## LPC 21:1

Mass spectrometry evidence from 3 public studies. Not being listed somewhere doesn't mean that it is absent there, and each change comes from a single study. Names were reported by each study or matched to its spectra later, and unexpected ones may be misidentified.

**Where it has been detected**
epididymal adipose tissue (Mus musculus)	1 study
cerebral cortex (Mus musculus)	1 study
liver (Mus musculus)	1 study

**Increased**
lauric acid-rich diet vs normal chow, both with vehicle [plasma of female mice with experimental autoimmune encephalomyelitis]: 2-fold (n=9)
aged (112 weeks) vs young (8 weeks) [liver of male C57BL/6J mice]: 3.4-fold (n=5)